== Human A549 cells infected with PR8 influenza A virus carrying dsRNA-binding-deficient F103/M106 NS1 with or without G184R (1 to 252 of 504) ==

A549 human lung cells were infected for 24 h at MOI 3 with recombinant PR8 influenza A viruses whose NS1 cannot bind double-stranded RNA and carries the strongly CPSF-binding residues F103 and M106. The comparison is between virus carrying the G184R substitution, which abolishes CPSF4 binding, and virus that keeps G184. Once NS1 loses dsRNA binding, a major remaining means of blocking host antiviral responses is to shut down host mRNA processing through CPSF.

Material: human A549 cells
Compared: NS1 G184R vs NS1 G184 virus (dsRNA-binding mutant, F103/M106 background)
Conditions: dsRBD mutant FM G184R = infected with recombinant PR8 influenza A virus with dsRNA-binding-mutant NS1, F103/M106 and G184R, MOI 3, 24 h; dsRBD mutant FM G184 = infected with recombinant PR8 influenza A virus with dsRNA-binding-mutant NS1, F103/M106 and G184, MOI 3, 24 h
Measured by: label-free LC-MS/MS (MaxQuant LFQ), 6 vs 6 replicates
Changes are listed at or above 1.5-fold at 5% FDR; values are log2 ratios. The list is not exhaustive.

Of 4466 proteins tested, 393 were higher and 111 lower in “dsRBD mutant FM G184R” than in “dsRBD mutant FM G184”.

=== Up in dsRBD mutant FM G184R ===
Interferon-induced protein with tetratricopeptide repeats 3 (IFIT3) — +6.8, 6/6 agree
Interferon-induced protein with tetratricopeptide repeats 2 (IFIT2) — +6.1, 6/6 agree
Antiviral innate immune response effector IFIT1 (IFIT1) — +5.6, 6/6 agree
2'-5'-oligoadenylate synthase-like protein (OASL) — +5.6, 6/6 agree
Interferon-stimulated gene 20 kDa protein (ISG20) — +3.9, 6/6 agree
E3 ISG15--protein ligase HERC5 (HERC5) — +3.9, 6/6 agree
Cyclin-dependent kinases regulatory subunit 2 (CKS2) — +3.7, 6/6 agree
6-phosphofructo-2-kinase/fructose-2,6-bisphosphatase 3 (PFKFB3) — +3.6, 6/6 agree
Zinc finger protein 574 (ZNF574) — +3.5, 6/6 agree
BTB/POZ domain-containing adapter for CUL3-mediated RhoA degradation protein 3 (KCTD10) — +3.0, 6/6 agree
Transcription factor MafG (MAFG) — +3.0, 6/6 agree
Interferon-induced GTP-binding protein Mx1 (MX1) — +2.9, 6/6 agree
Mortality factor 4-like protein 2 (MORF4L2) — +2.7, 6/6 agree
Heme oxygenase 1 (HMOX1) — +2.7, 6/6 agree
E3 ubiquitin-protein ligase TRIM21 (TRIM21) — +2.7, 6/6 agree
Ubiquitin/ISG15-conjugating enzyme E2 L6 (UBE2L6) — +2.6, 6/6 agree
CCN family member 1 (CCN1) — +2.6, 6/6 agree
Tripartite motif-containing protein 26 (TRIM26) — +2.6, 6/6 agree
Angiopoietin-related protein 4 (ANGPTL4) — +2.5, 6/6 agree
DnaJ homolog subfamily B member 6 (DNAJB6) — +2.5, 6/6 agree
Antiviral innate immune response receptor RIG-I (RIGI) — +2.4, 6/6 agree
Apolipoprotein L2 (APOL2) — +2.4, 6/6 agree
Prostaglandin G/H synthase 2 (PTGS2) — +2.4, 6/6 agree
Transcription initiation factor TFIID subunit 7 (TAF7) — +2.3, 6/6 agree
Interferon lambda-3 (IFNL3) — +2.2, 6/6 agree
NFX1-type zinc finger-containing protein 1 (ZNFX1) — +2.1, 6/6 agree
TNF receptor-associated factor 1 (TRAF1) — +2.1, 6/6 agree
Mortality factor 4-like protein 1 (MORF4L1) — +2.0, 6/6 agree
Telomeric repeat-binding factor 2-interacting protein 1 (TERF2IP) — +2.0, 6/6 agree
Heat shock 70 kDa protein 1A (HSPA1A/HSPA1B) — +2.0, 6/6 agree
Bromodomain-containing protein 2 (BRD2) — +2.0, 6/6 agree
DnaJ homolog subfamily B member 1 (DNAJB1) — +2.0, 6/6 agree
Nucleobindin-1 (NUCB1) — +1.9, 6/6 agree
Protein PML (PML) — +1.8, 6/6 agree
Normal mucosa of esophagus-specific gene 1 protein (NMES1) — +1.8, 6/6 agree
BAG family molecular chaperone regulator 3 (BAG3) — +1.8, 6/6 agree
Syndecan-4 (SDC4) — +1.8, 6/6 agree
Alpha-1,6-mannosyl-glycoprotein 2-beta-N-acetylglucosaminyltransferase (MGAT2) — +1.7, 6/6 agree
Arginine/serine-rich coiled-coil protein 2 (RSRC2) — +1.7, 6/6 agree
Prolyl 4-hydroxylase subunit alpha-2 (P4HA2) — +1.7, 6/6 agree
Myeloid leukemia factor 2 (MLF2) — +1.7, 6/6 agree
Interferon regulatory factor 2-binding protein 2 (IRF2BP2) — +1.6, 6/6 agree
Heat shock protein beta-1 (HSPB1) — +1.6, 6/6 agree
Mitotic deacetylase-associated SANT domain protein (MIDEAS) — +1.6, 6/6 agree
Zinc finger protein 579 (ZNF579) — +1.6, 6/6 agree
Transcription factor Jun (JUN) — +1.6, 5/5 agree
Zinc finger CCCH domain-containing protein 11A (ZC3H11A) — +1.6, 6/6 agree
Fos-related antigen 2 (FOSL2) — +1.5, 6/6 agree
Urokinase-type plasminogen activator (PLAU) — +1.5, 6/6 agree
Melanophilin (MLPH) — +1.5, 6/6 agree
Protein LLP homolog (LLPH) — +1.5, 6/6 agree
Heat shock protein beta-8 (HSPB8) — +1.5, 6/6 agree
Lysine-specific demethylase 2A (KDM2A) — +1.5, 6/6 agree
Small EDRK-rich factor 2 (SERF2) — +1.5, 6/6 agree
RNA-binding protein 42 (RBM42) — +1.5, 6/6 agree
Probable E3 ubiquitin-protein ligase IRF2BPL (IRF2BPL) — +1.5, 6/6 agree
Insulin receptor substrate 2 (IRS2) — +1.5, 6/6 agree
V-type proton ATPase subunit S1 (ATP6AP1) — +1.5, 6/6 agree
Adenylate kinase isoenzyme 6 (AK6) — +1.4, 6/6 agree
Uncharacterized protein C3orf38 (C3orf38) — +1.4, 6/6 agree
Rhophilin-2 (RHPN2) — +1.4, 6/6 agree
Zinc finger protein 830 (ZNF830) — +1.4, 6/6 agree
Cellular tumor antigen p53 (TP53) — +1.4, 6/6 agree
Cytoplasmic 60S subunit biogenesis factor ZNF622 (ZNF622) — +1.4, 6/6 agree
NF-kappa-B inhibitor beta (NFKBIB) — +1.4, 5/5 agree
FERM domain-containing protein 8 (FRMD8) — +1.4, 6/6 agree
WW domain-binding protein 2 (WBP2) — +1.3, 6/6 agree
Neuropilin-2 (NRP2) — +1.3, 6/6 agree
Alpha-1,3-mannosyl-glycoprotein 2-beta-N-acetylglucosaminyltransferase (MGAT1) — +1.3, 6/6 agree
Protein IWS1 homolog (IWS1) — +1.3, 6/6 agree
Nuclear ubiquitous casein and cyclin-dependent kinase substrate 1 (NUCKS1) — +1.3, 6/6 agree
Deoxyhypusine hydroxylase (DOHH) — +1.3, 6/6 agree
Splicing factor, suppressor of white-apricot homolog (SFSWAP) — +1.3, 5/5 agree
Bisphosphoglycerate mutase (BPGM) — +1.3, 6/6 agree
Ferritin light chain (FTL) — +1.3, 6/6 agree

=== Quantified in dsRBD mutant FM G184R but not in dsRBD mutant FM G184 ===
S-adenosylmethionine-dependent nucleotide dehydratase RSAD2 (RSAD2) — 6/6 replicates
Cyclin-dependent kinase inhibitor 1 (CDKN1A) — 6/6 replicates
Angiomotin-like protein 2 (AMOTL2) — 6/6 replicates
Pleckstrin homology-like domain family A member 3 (PHLDA3) — 6/6 replicates
mRNA decay activator protein ZFP36L1 (ZFP36L1) — 6/6 replicates
Fos-related antigen 1 (FOSL1) — 6/6 replicates
Oxidoreductase-like domain-containing protein 1 (OXLD1) — 5/6 replicates
Testis-specific Y-encoded-like protein 1 (TSPYL1) — 6/6 replicates
Intercellular adhesion molecule 1 (ICAM1) — 6/6 replicates
Histone-lysine N-methyltransferase 2A (KMT2A) — 5/6 replicates
MORF4 family-associated protein 1 (MRFAP1) — 5/6 replicates
Apoptosis-enhancing nuclease (AEN) — 6/6 replicates
HLA class I histocompatibility antigen, C alpha chain (HLA-C) — 5/6 replicates
Hsp90 co-chaperone Cdc37-like 1 (CDC37L1) — 6/6 replicates
Large ribosomal subunit protein mL63 (MRPL57) — 6/6 replicates
Cyclic AMP-dependent transcription factor ATF-3 (ATF3) — 6/6 replicates
mRNA decay activator protein ZFP36L2 (ZFP36L2) — 5/6 replicates
2'-5'-oligoadenylate synthase 1 (OAS1) — 6/6 replicates
Cyclin-dependent kinase inhibitor 1B (CDKN1B) — 6/6 replicates
Kunitz-type protease inhibitor 2 (SPINT2) — 6/6 replicates
Tumor necrosis factor alpha-induced protein 3 (TNFAIP3) — 6/6 replicates
Transcription initiation factor IIB (GTF2B) — 6/6 replicates
Transcription factor RelB (RELB) — 6/6 replicates
UPF0690 protein C1orf52 (C1orf52) — 6/6 replicates
WW domain-containing transcription regulator protein 1 (WWTR1) — 6/6 replicates
Guanylate-binding protein 1 (GBP1) — 6/6 replicates
Protein ZNRD2 (ZNRD2) — 5/6 replicates
Pre-mRNA-splicing factor SYF2 (SYF2) — 6/6 replicates
G1/S-specific cyclin-D1 (CCND1) — 6/6 replicates
GRIP and coiled-coil domain-containing protein 1 (GCC1) — 5/6 replicates
Interferon regulatory factor 9 (IRF9) — 6/6 replicates
Protein phosphatase 1D (PPM1D) — 6/6 replicates
Ubiquitin-conjugating enzyme E2 B (UBE2B) — 5/6 replicates
Ras-related protein Rab-9A (RAB9A) — 6/6 replicates
Insulin receptor substrate 1 (IRS1) — 5/6 replicates
Serine/threonine-protein kinase PLK2 (PLK2) — 5/6 replicates
Endoribonuclease ZC3H12A (ZC3H12A) — 5/6 replicates
Glutathione S-transferase Mu 3 (GSTM3) — 6/6 replicates
Tuftelin (TUFT1) — 5/6 replicates
BTB/POZ domain-containing protein KCTD2 (KCTD2) — 5/6 replicates
E3 ubiquitin-protein ligase RNF25 (RNF25) — 5/6 replicates
Perilipin-2 (PLIN2) — 6/6 replicates
Endothelin-1 (EDN1) — 6/6 replicates
E3 ubiquitin-protein ligase Hakai (CBLL1) — 5/6 replicates
Transcription factor MafF (MAFF) — 5/6 replicates
GPI ethanolamine phosphate transferase 2, catalytic subunit (PIGG) — 5/6 replicates
Dual specificity protein phosphatase 1 (DUSP1) — 5/6 replicates
Interferon-stimulated 20 kDa exonuclease-like 2 (ISG20L2) — 6/6 replicates
Probable bifunctional dTTP/UTP pyrophosphatase/methyltransferase protein (ASMTL) — 5/6 replicates
Phosphatidylserine synthase 2 (PTDSS2) — 6/6 replicates
Pre-mRNA-splicing factor SLU7 (SLU7) — 6/6 replicates
Mitochondrial ribosome-associated GTPase 1 (MTG1) — 6/6 replicates
MOB kinase activator 2 (MOB2) — 6/6 replicates
Mitofusin-1 (MFN1) — 6/6 replicates
Mesoderm induction early response protein 1 (MIER1) — 5/6 replicates
UPF0415 protein C7orf25 (C7orf25) — 5/6 replicates
Induced myeloid leukemia cell differentiation protein Mcl-1 (MCL1) — 5/6 replicates
Mitochondrial pyruvate carrier 2 (MPC2) — 6/6 replicates
Tumor protein p63-regulated gene 1-like protein (TPRG1L) — 6/6 replicates
Ankyrin repeat domain-containing protein SOWAHC (SOWAHC) — 5/6 replicates
Zinc finger protein 609 (ZNF609) — 5/6 replicates
Zinc finger protein 24 (ZNF24) — 6/6 replicates
Ran-binding protein 6 (RANBP6) — 6/6 replicates
DNA-directed RNA polymerase II subunit GRINL1A (POLR2M) — 5/6 replicates
Endonuclease G, mitochondrial (ENDOG) — 6/6 replicates
PHD finger protein 23 (PHF23) — 5/6 replicates
Vam6/Vps39-like protein (VPS39) — 5/6 replicates
SH3 domain-binding protein 4 (SH3BP4) — 5/6 replicates
DnaJ homolog subfamily B member 2 (DNAJB2) — 6/6 replicates
RING-type E3 ubiquitin-protein ligase PPIL2 (PPIL2) — 6/6 replicates
Zinc finger HIT domain-containing protein 2 (ZNHIT2) — 6/6 replicates
THAP domain-containing protein 11 (THAP11) — 6/6 replicates
Bone marrow stromal antigen 2 (BST2) — 6/6 replicates
Leucine-rich repeat-containing protein 41 (LRRC41) — 5/6 replicates
Zinc finger CCCH-type with G patch domain-containing protein (ZGPAT) — 5/6 replicates

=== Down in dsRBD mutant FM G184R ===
Osteopontin (SPP1) — -2.7, 4/4 agree
Polymerase acidic protein (PA) from Influenza A virus — -1.6, 6/6 agree
Prenylated Rab acceptor protein 1 (RABAC1) — -1.5, 3/3 agree
Non-structural protein 1 (NS) from Influenza A virus — -1.3, 6/6 agree
Neurotensin/neuromedin N (NTS) — -1.2, 5/5 agree
UBX domain-containing protein 4 (UBXN4) — -1.2, 6/6 agree
Polymerase basic protein 2 (PB2) from Influenza A virus — -1.2, 6/6 agree
V-type proton ATPase 16 kDa proteolipid subunit c (ATP6V0C) — -1.2, 3/3 agree
Receptor for retinol uptake STRA6 (STRA6) — -1.1, 5/5 agree
Poly(rC)-binding protein 2 (PCBP2) — -1.0, 6/6 agree
Neuropilin-1 (NRP1) — -1.0, 6/6 agree
Golgin subfamily A member 7 (GOLGA7) — -1.0, 4/5 agree
RNA-directed RNA polymerase catalytic subunit (PB1) from Influenza A virus — -0.9, 6/6 agree
Histone H2A type 2-C (H2AC20/H2AC18) — -0.9, 6/6 agree
Protein phosphatase 1 regulatory subunit 14A (PPP1R14A) — -0.9, 2/2 agree
c-Myc-binding protein (MYCBP) — -0.9, 6/6 agree
Palmitoyl-protein thioesterase 1 (PPT1) — -0.9, 6/6 agree
Tumor protein D52 (TPD52) — -0.8, 5/5 agree
GDP-mannose 4,6 dehydratase (GMDS) — -0.8, 6/6 agree
E3 ubiquitin-protein ligase listerin (LTN1) — -0.8, 5/5 agree
Histone-arginine methyltransferase CARM1 (CARM1) — -0.8, 6/6 agree
Leucine carboxyl methyltransferase 1 (LCMT1) — -0.8, 6/6 agree
Ribosome-recycling factor, mitochondrial (MRRF) — -0.8, 6/6 agree
Gamma-adducin (ADD3) — -0.8, 2/2 agree
Mitochondrial antiviral-signaling protein (MAVS) — -0.8, 6/6 agree
Signal peptidase complex catalytic subunit SEC11A (SEC11A) — -0.8, 5/5 agree
Dynein axonemal assembly factor 10 (DNAAF10) — -0.8, 6/6 agree
Aurora kinase A (AURKA) — -0.8, 6/6 agree
E3 ubiquitin-protein ligase TRIM33 (TRIM33) — -0.7, 6/6 agree
Solute carrier family 12 member 4 (SLC12A4) — -0.7, 6/6 agree
Kinetochore protein Spc24 (SPC24) — -0.7, 6/6 agree
Probable E3 ubiquitin-protein ligase HERC4 (HERC4) — -0.7, 6/6 agree
Small nuclear ribonucleoprotein Sm D1 (SNRPD1) — -0.7, 6/6 agree
Sperm-tail PG-rich repeat-containing protein 2 (STPG2) — -0.7, 6/6 agree
NADH dehydrogenase [ubiquinone] 1 alpha subcomplex subunit 11 (NDUFA11) — -0.7, 6/6 agree
Matrix protein 1 (M) from Influenza A virus — -0.7, 6/6 agree
E3 ubiquitin-protein ligase UHRF2 (UHRF2) — -0.7, 5/5 agree
Anaphase-promoting complex subunit 1 (ANAPC1) — -0.7, 6/6 agree
HAUS augmin-like complex subunit 2 (HAUS2) — -0.7, 3/3 agree
Beta-hexosaminidase subunit alpha (HEXA) — -0.7, 6/6 agree
Very-long-chain (3R)-3-hydroxyacyl-CoA dehydratase 2 (HACD2) — -0.7, 6/6 agree
Signal peptide peptidase-like 2A (SPPL2A) — -0.7, 3/3 agree
Transforming growth factor beta-1-induced transcript 1 protein (TGFB1I1) — -0.7, 2/2 agree
Leucine-rich repeat-containing protein 20 (LRRC20) — -0.7, 6/6 agree
Lymphokine-activated killer T-cell-originated protein kinase (PBK) — -0.7, 6/6 agree
Dynein light chain Tctex-type 1 (DYNLT1) — -0.7, 4/4 agree
Intraflagellar transport protein 25 homolog (IFT25) — -0.7, 6/6 agree
Clusterin (CLU) — -0.7, 6/6 agree
Zinc-regulated GTPase metalloprotein activator 1A (ZNG1A/ZNG1B/ZNG1F) — -0.7, 6/6 agree
NudC domain-containing protein 2 (NUDCD2) — -0.7, 6/6 agree
Adapter SH3BGRL (SH3BGRL) — -0.7, 6/6 agree
Beta-2-syntrophin (SNTB2) — -0.7, 6/6 agree
Muscleblind-like protein 1 (MBNL1) — -0.7, 6/6 agree
MICOS complex subunit MIC10 (MICOS10) — -0.7, 5/5 agree
Putative pre-mRNA-splicing factor ATP-dependent RNA helicase DHX32 (DHX32) — -0.7, 6/6 agree
Nucleosome assembly protein 1-like 1 (NAP1L1) — -0.7, 6/6 agree
Tripeptidyl-peptidase 1 (TPP1) — -0.7, 4/4 agree
Lysophospholipase-like protein 1 (LYPLAL1) — -0.7, 6/6 agree
Protein POF1B (POF1B) — -0.7, 6/6 agree
Integrator complex subunit 3 (INTS3) — -0.6, 6/6 agree
Protein disulfide-isomerase A5 (PDIA5) — -0.6, 6/6 agree
Ribonucleoside-diphosphate reductase subunit M2 (RRM2) — -0.6, 6/6 agree
Importin-8 (IPO8) — -0.6, 2/2 agree
Phospholysine phosphohistidine inorganic pyrophosphate phosphatase (LHPP) — -0.6, 5/5 agree
Tropomyosin alpha-1 chain (TPM1) — -0.6, 6/6 agree
Frataxin, mitochondrial (FXN) — -0.6, 6/6 agree
Oxysterol-binding protein-related protein 11 (OSBPL11) — -0.6, 6/6 agree
E3 ubiquitin-protein ligase TRIM65 (TRIM65) — -0.6, 6/6 agree
Large ribosomal subunit protein eL24 (RPL24) — -0.6, 6/6 agree
Serine palmitoyltransferase 2 (SPTLC2) — -0.6, 6/6 agree
Forkhead box protein K2 (FOXK2) — -0.6, 5/5 agree
Carbonyl reductase [NADPH] 3 (CBR3) — -0.6, 5/6 agree
Ras-related C3 botulinum toxin substrate 1 (RAC1/RAC2) — -0.6, 6/6 agree
Sulfate transporter (SLC26A2) — -0.6, 6/6 agree

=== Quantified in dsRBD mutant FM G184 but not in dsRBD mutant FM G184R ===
G2 and S phase-expressed protein 1 (GTSE1) — 5/6 replicates
Syntaxin-17 (STX17) — 5/6 replicates
Iron-sulfur cluster transfer protein NUBPL (NUBPL) — 5/6 replicates
Ribonuclease H2 subunit C (RNASEH2C) — 5/6 replicates
Transmembrane protein 106B (TMEM106B) — 5/6 replicates
Mediator of RNA polymerase II transcription subunit 27 (MED27) — 6/6 replicates
Ran-binding protein 9 (RANBP9) — 5/6 replicates
Phosphatidylinositol 5-phosphate 4-kinase type-2 alpha (PIP4K2A) — 6/6 replicates
Small COPII coat GTPase SAR1B (SAR1B) — 5/6 replicates
Armadillo repeat-containing protein 8 (ARMC8) — 5/6 replicates
Translocon-associated protein subunit beta (SSR2) — 5/6 replicates
Huntingtin (HTT) — 6/6 replicates
WD repeat-containing protein 62 (WDR62) — 6/6 replicates
DDB1- and CUL4-associated factor 8 (DCAF8) — 5/6 replicates
Trafficking protein particle complex subunit 13 (TRAPPC13) — 6/6 replicates
Ubiquitin-associated domain-containing protein 2 (UBAC2) — 5/6 replicates
Glomulin (GLMN) — 5/6 replicates
Protein phosphatase 1 regulatory subunit 21 (PPP1R21) — 5/6 replicates
Interferon-related developmental regulator 2 (IFRD2) — 6/6 replicates
Triacylglycerol hydrolase DDHD2 (DDHD2) — 5/6 replicates
AP-4 complex subunit sigma-1 (AP4S1) — 6/6 replicates
Insulin-like growth factor-binding protein 7 (IGFBP7) — 6/6 replicates
tRNA-uridine aminocarboxypropyltransferase 2 (DTWD2) — 5/6 replicates
BCL2/adenovirus E1B 19 kDa protein-interacting protein 3 (BNIP3/BNIP3L) — 5/6 replicates
NFATC2-interacting protein (NFATC2IP) — 5/6 replicates
Cotranscriptional regulator ARB2A (ARB2A) — 5/6 replicates
Syntaxin-3 (STX3) — 5/6 replicates
Methyltransferase HEMK2 (HEMK2) — 5/6 replicates

Interferon-stimulated proteins lead the increases, including IFIT1, IFIT2, IFIT3, OASL, ISG20, HERC5 and MX1, with interferon lambda-3 and ICAM1 also rising. The p53 targets CDKN1A, PHLDA3 and AEN also increase. Several viral proteins (PA, PB1, PB2, NS1) are modestly lower with the G184R virus.